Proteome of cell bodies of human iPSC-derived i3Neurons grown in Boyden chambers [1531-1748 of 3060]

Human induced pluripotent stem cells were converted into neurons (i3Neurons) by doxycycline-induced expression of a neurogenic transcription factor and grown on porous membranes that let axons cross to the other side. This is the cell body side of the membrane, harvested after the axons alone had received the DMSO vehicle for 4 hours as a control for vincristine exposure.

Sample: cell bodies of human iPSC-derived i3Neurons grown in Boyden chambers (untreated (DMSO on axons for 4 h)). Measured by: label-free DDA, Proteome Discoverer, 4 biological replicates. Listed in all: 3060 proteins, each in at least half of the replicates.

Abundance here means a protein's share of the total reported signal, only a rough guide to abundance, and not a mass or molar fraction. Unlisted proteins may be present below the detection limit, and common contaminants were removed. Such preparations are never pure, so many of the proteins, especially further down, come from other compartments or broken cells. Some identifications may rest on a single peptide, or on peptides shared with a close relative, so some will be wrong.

1531. HSP90AB4P [41 ppm, known location: cytoplasm]
1532. FYN [41 ppm, known location: cytoplasm and nucleus]
1533. WDR48 [41 ppm, known location: nucleus and cytoplasm]
1534. PITHD1 [40 ppm, known location: cytoplasm]
1535. TMEM126A [40 ppm, known location: mitochondrion]
1536. CNBP [40 ppm, known location: nucleus and cytoplasm]
1537. NDUFA6 [40 ppm, known location: mitochondrion]
1538. CTPS2 [40 ppm]
1539. RPRD1B [40 ppm, known location: nucleus]
1540. WDR77 [40 ppm, known location: nucleus and cytoplasm]
1541. ARMCX3 [40 ppm, known location: mitochondrion and cytoplasm]
1542. MYG1 [40 ppm, known location: nucleus and nucleoplasm]
1543. DDX21 [40 ppm, known location: nucleus and nucleolus]
1544. HMGB2 [40 ppm, known location: nucleus and chromosome]
1545. VPS16 [40 ppm, known location: late endosome membrane and lysosome]
1546. MYADM [40 ppm, known location: membrane]
1547. LARS2 [40 ppm, known location: mitochondrion]
1548. TFCP2 [40 ppm, known location: nucleus]
1549. ZMPSTE24 [40 ppm, known location: endoplasmic reticulum and nucleus]
1550. SLC7A1 [40 ppm, known location: cell membrane]
1551. NEDD8 [40 ppm, known location: nucleus]
1552. RAB1B [39 ppm, known location: cytoplasm and membrane]
1553. HADH [39 ppm, known location: mitochondrion]
1554. TFRC [39 ppm, known location: cell membrane and melanosome]
1555. CADM1 [39 ppm, known location: cell membrane and synapse]
1556. CCDC88A [39 ppm, known location: cell membrane and cytoplasm]
1557. TOLLIP [39 ppm, known location: cytoplasm and endosome]
1558. LIN28A [39 ppm, known location: cytoplasm and rough endoplasmic reticulum]
1559. TSFM [39 ppm, known location: mitochondrion]
1560. HEXB [39 ppm, known location: lysosome and cytoplasmic vesicle]
1561. PICALM [39 ppm, known location: cell membrane and membrane]
1562. UBQLN1 [39 ppm, known location: cytoplasm and nucleus]
1563. DAZAP1 [39 ppm, known location: cytoplasm and nucleus]
1564. EMD [38 ppm, known location: nucleus]
1565. ELOC [38 ppm, known location: nucleus]
1566. SLIT1 [38 ppm, known location: secreted]
1567. SLC2A1 [38 ppm, known location: cell membrane and melanosome]
1568. KIFAP3 [38 ppm]
1569. HNRNPLL [38 ppm]
1570. CRKL [38 ppm]
1571. XRN2 [38 ppm, known location: nucleus and nucleolus]
1572. XPR1 [38 ppm, known location: cell membrane]
1573. KALRN [38 ppm, known location: cytoplasm and cytoskeleton]
1574. SRGAP1 [38 ppm]
1575. SF1 [38 ppm, known location: nucleus]
1576. H1-2 [38 ppm, known location: nucleus and chromosome]
1577. SRPRA [38 ppm, known location: endoplasmic reticulum]
1578. ATCAY [38 ppm, known location: cell projection and axon]
1579. NDUFS5 [37 ppm, known location: mitochondrion]
1580. RUNDC3A [37 ppm]
1581. ATP5MK [37 ppm, known location: mitochondrion]
1582. TM9SF4 [37 ppm, known location: membrane and Golgi]
1583. RBM8A [37 ppm, known location: nucleus and cytoplasm]
1584. CRK [37 ppm, known location: cytoplasm and cell membrane]
1585. COPE [37 ppm, known location: cytoplasm and Golgi]
1586. ABCF1 [37 ppm, known location: cytoplasm and nucleus]
1587. PAIP1 [37 ppm, known location: cytoplasm]
1588. TRMT10C [37 ppm, known location: mitochondrion]
1589. PSAT1 [37 ppm]
1590. CPSF7 [37 ppm, known location: nucleus and cytoplasm]
1591. MAP2K1 [37 ppm, known location: cytoplasm and cytoskeleton]
1592. FAF2 [37 ppm, known location: cytoplasm and lipid droplet]
1593. SYNJ1 [37 ppm, known location: cytoplasm and perinuclear region]
1594. RPL38 [37 ppm, known location: cytoplasm]
1595. CORO2B [37 ppm, known location: cytoplasm and cytoskeleton]
1596. NUP160 [37 ppm, known location: nucleus and nuclear pore complex]
1597. EPM2AIP1 [37 ppm, known location: endoplasmic reticulum]
1598. NSUN2 [37 ppm, known location: nucleus and nucleolus]
1599. AP3M1 [37 ppm, known location: Golgi and cytoplasmic vesicle membrane]
1600. TPP1 [37 ppm, known location: lysosome and melanosome]
1601. SNRNP40 [37 ppm, known location: nucleus]
1602. NF1 [37 ppm, known location: nucleus and nucleolus]
1603. WASF1 [36 ppm, known location: cytoplasm and cytoskeleton]
1604. DIS3 [36 ppm, known location: cytoplasm and nucleus]
1605. ALDH9A1 [36 ppm, known location: cytoplasm and cytosol]
1606. SRP68 [36 ppm, known location: cytoplasm and nucleus]
1607. CNTFR [36 ppm, known location: cell membrane]
1608. FERMT2 [36 ppm, known location: cytoplasm and cell cortex]
1609. SERPINB1 [36 ppm, known location: secreted and cytoplasm]
1610. CCDC51 [35 ppm, known location: mitochondrion]
1611. GFM1 [35 ppm, known location: mitochondrion]
1612. FEN1 [35 ppm, known location: nucleus and nucleolus]
1613. NACAD [35 ppm, known location: cytoplasm and nucleus]
1614. SCYL2 [35 ppm, known location: cytoplasmic vesicle and clathrin-coated vesicle]
1615. PGM1 [35 ppm, known location: cytoplasm]
1616. APRT [35 ppm, known location: cytoplasm]
1617. DDX19A [35 ppm, known location: cytoplasm and nucleus]
1618. ZNF326 [35 ppm, known location: nucleus]
1619. TMEM35A [35 ppm, found in 3 of 4, known location: peroxisome and cytoplasmic vesicle]
1620. ADRM1 [35 ppm, known location: cytoplasm and nucleus]
1621. REXO2 [35 ppm, known location: mitochondrion and cytoplasm]
1622. ARHGEF7 [35 ppm, known location: cell junction and focal adhesion]
1623. TERF2IP [35 ppm, known location: nucleus and cytoplasm]
1624. EIF2B1 [35 ppm, known location: cytoplasm and cytosol]
1625. NIPSNAP2 [35 ppm, known location: mitochondrion]
1626. WNK2 [35 ppm, known location: cytoplasm and cell membrane]
1627. RAP1B [35 ppm, known location: cell membrane and cytoplasm]
1628. PPP3CB [35 ppm, known location: cytoplasm]
1629. USP10 [35 ppm, known location: cytoplasm and nucleus]
1630. PCK2 [35 ppm, known location: mitochondrion]
1631. ARID1A [35 ppm, known location: nucleus]
1632. RBM12 [35 ppm, known location: nucleus]
1633. PNP [34 ppm, known location: cytoplasm]
1634. ALDH1B1 [34 ppm, known location: mitochondrion]
1635. KDM1A [34 ppm, known location: nucleus and chromosome]
1636. SDR39U1 [34 ppm]
1637. INPP4A [34 ppm, known location: early endosome membrane and recycling endosome membrane]
1638. RASA1 [34 ppm, known location: cytoplasm]
1639. EXOC8 [34 ppm, known location: cytoplasm and perinuclear region]
1640. STK39 [34 ppm, known location: cytoplasm and nucleus]
1641. NUP133 [34 ppm, known location: nucleus and nuclear pore complex]
1642. NRBP1 [34 ppm, known location: cytoplasm and cell cortex]
1643. PCSK1 [34 ppm, known location: cytoplasmic vesicle and secretory vesicle]
1644. DNAJB11 [34 ppm, known location: endoplasmic reticulum]
1645. AKR7A2 [34 ppm, known location: mitochondrion and Golgi]
1646. FIS1 [34 ppm, known location: mitochondrion and peroxisome]
1647. HDGFL2 [34 ppm, known location: nucleus and cytoplasm]
1648. CARHSP1 [34 ppm, known location: cytoplasm and p-body]
1649. GFPT1 [34 ppm]
1650. RPS29 [33 ppm, known location: cytoplasm and cytosol]
1651. HEBP2 [33 ppm, known location: cytoplasm and mitochondrion]
1652. SMCHD1 [33 ppm, known location: chromosome]
1653. HBS1L [33 ppm, known location: cytoplasm]
1654. RPL37A [33 ppm, known location: cytoplasm]
1655. PCYT2 [33 ppm]
1656. LPCAT1 [32 ppm, known location: endoplasmic reticulum and Golgi]
1657. TJP1 [32 ppm, known location: cell membrane and cell junction]
1658. PFKP [32 ppm, known location: cytoplasm]
1659. RRAGC [32 ppm, known location: cytoplasm and nucleus]
1660. HIBADH [32 ppm, known location: mitochondrion]
1661. FXR1 [32 ppm, known location: cytoplasm and cytoplasmic ribonucleoprotein granule]
1662. DYNC1I1 [32 ppm, known location: cytoplasm and chromosome]
1663. TLN2 [32 ppm, known location: cytoplasm and cell junction]
1664. STRIP1 [32 ppm, known location: cytoplasm]
1665. RPA2 [32 ppm, known location: nucleus and pml body]
1666. DERL1 [32 ppm, known location: endoplasmic reticulum]
1667. LAMA5 [31 ppm, known location: secreted and extracellular space]
1668. RRP12 [31 ppm, known location: nucleus and nucleolus]
1669. RNMT [31 ppm, known location: nucleus]
1670. EXOC3 [31 ppm, known location: cytoplasm and perinuclear region]
1671. EPHX1 [31 ppm, known location: microsome membrane and endoplasmic reticulum]
1672. ALCAM [31 ppm, known location: cell membrane and cell projection]
1673. SPTA1 [31 ppm, known location: cytoplasm and cytoskeleton]
1674. PLCL1 [31 ppm, known location: cytoplasm]
1675. MANBA [31 ppm, known location: lysosome]
1676. LUC7L2 [31 ppm, known location: nucleus and nucleoplasm]
1677. ALDH6A1 [31 ppm, known location: mitochondrion]
1678. UBE2K [31 ppm, known location: cytoplasm]
1679. THOC2 [31 ppm, known location: nucleus and cytoplasm]
1680. NBPF7P [31 ppm, known location: cytoplasm]
1681. SUSD2 [31 ppm, known location: cell membrane]
1682. MTHFD1L [31 ppm, known location: mitochondrion]
1683. ITSN1 [31 ppm, known location: endomembrane system and synapse]
1684. MBOAT7 [31 ppm, known location: endoplasmic reticulum]
1685. SLC25A10 [30 ppm, known location: mitochondrion]
1686. FAT4 [30 ppm, known location: membrane]
1687. MAPK3 [30 ppm, known location: cytoplasm and nucleus]
1688. MTDH [30 ppm, known location: endoplasmic reticulum and nucleus]
1689. FAM162A [30 ppm, known location: mitochondrion]
1690. EIF4H [30 ppm, known location: cytoplasm and perinuclear region]
1691. NPLOC4 [30 ppm, known location: cytoplasm and cytosol]
1692. SKIC8 [30 ppm, known location: nucleus and cytoplasm]
1693. ELOB [30 ppm, known location: nucleus]
1694. LSM3 [30 ppm, known location: nucleus]
1695. PTGR1 [30 ppm, known location: cytoplasm]
1696. ABLIM1 [30 ppm, known location: cytoplasm and cytoskeleton]
1697. CISD2 [30 ppm, known location: endoplasmic reticulum and mitochondrion]
1698. CYRIA [30 ppm, known location: membrane]
1699. SEPTIN8 [30 ppm, known location: cytoplasm and cytoskeleton]
1700. NPC1 [30 ppm, known location: late endosome membrane and lysosome]
1701. SNRPB2 [30 ppm, known location: nucleus]
1702. HIP1R [30 ppm, known location: cytoplasm and perinuclear region]
1703. MAP2K4 [29 ppm, known location: cytoplasm and nucleus]
1704. ACIN1 [29 ppm, known location: nucleus and nucleoplasm]
1705. AGL [29 ppm, known location: cytoplasm]
1706. CSTF3 [29 ppm, known location: nucleus]
1707. PDXK [29 ppm, known location: cytoplasm and cytosol]
1708. HCFC1 [29 ppm, known location: cytoplasm and nucleus]
1709. RNPS1 [29 ppm, known location: nucleus and cytoplasm]
1710. PYCR1 [29 ppm, known location: mitochondrion]
1711. SNX6 [29 ppm, known location: early endosome and early endosome membrane]
1712. EXOC6B [29 ppm]
1713. DNAJC10 [29 ppm, known location: endoplasmic reticulum]
1714. AIDA [29 ppm]
1715. OGA [29 ppm, known location: nucleus and cytoplasm]
1716. POLR2H [29 ppm, known location: nucleus and nucleolus]
1717. STAU1 [29 ppm, known location: cytoplasm and rough endoplasmic reticulum]
1718. PPID [29 ppm, known location: cytoplasm and nucleus]
1719. TIA1 [29 ppm, known location: nucleus and cytoplasm]
1720. CNRIP1 [29 ppm]
1721. ECPAS [28 ppm, known location: endoplasmic reticulum and endosome]
1722. KIF3A [28 ppm, known location: cytoplasm and cytoskeleton]
1723. PFDN2 [28 ppm, known location: nucleus and cytoplasm]
1724. MAPK10 [28 ppm, known location: cytoplasm and membrane]
1725. CDC42BPA [28 ppm, known location: cytoplasm and cell projection]
1726. HIP1 [28 ppm, known location: cytoplasm and nucleus]
1727. GALC [28 ppm, known location: lysosome]
1728. ACTR1B [28 ppm, known location: cytoplasm and cytoskeleton]
1729. PTPRS [28 ppm, known location: cell membrane and cell projection]
1730. TUSC3 [28 ppm, known location: endoplasmic reticulum]
1731. RHOT2 [28 ppm, known location: mitochondrion]
1732. ACSL1 [28 ppm, known location: mitochondrion and peroxisome]
1733. ATP2C1 [28 ppm, known location: Golgi]
1734. CHP1 [28 ppm, known location: nucleus and cytoplasm]
1735. MRPL12 [28 ppm, known location: mitochondrion]
1736. KYAT3 [28 ppm]
1737. CHID1 [28 ppm, known location: secreted and lysosome]
1738. BCR [28 ppm, known location: postsynaptic density and cell projection]
1739. NXN [28 ppm, known location: cytoplasm and cytosol]
1740. CTSA [28 ppm, known location: lysosome]
1741. DNAJC7 [28 ppm, known location: cytoplasm and nucleus]
1742. PGAM5 [28 ppm, known location: mitochondrion]
1743. NOVA2 [28 ppm, known location: nucleus]
1744. BCL2L13 [28 ppm, known location: mitochondrion and nucleus]
1745. MYDGF [27 ppm, known location: secreted and endoplasmic reticulum]
1746. WDR44 [27 ppm, known location: cytoplasm and cytosol]
1747. TM9SF2 [27 ppm, known location: endosome membrane and Golgi]
1748. SACM1L [27 ppm, known location: endoplasmic reticulum and Golgi]